== Salmo salar HMGB3 – High mobility group protein B3 [C0HBT7] ==

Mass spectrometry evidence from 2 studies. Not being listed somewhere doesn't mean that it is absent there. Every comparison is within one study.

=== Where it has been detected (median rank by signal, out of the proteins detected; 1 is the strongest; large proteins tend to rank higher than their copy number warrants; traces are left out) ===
cerebellum; no. 410 of 9300 (1 study)
pituitary gland; no. 550 of 9400 (1 study)
telencephalon; no. 680 of 9700 (1 study)
optic tectum; no. 800 of 9400 (1 study)
medulla oblongata; no. 960 of 9100 (1 study)
skin mucus; no. 590 of 860 (1 study)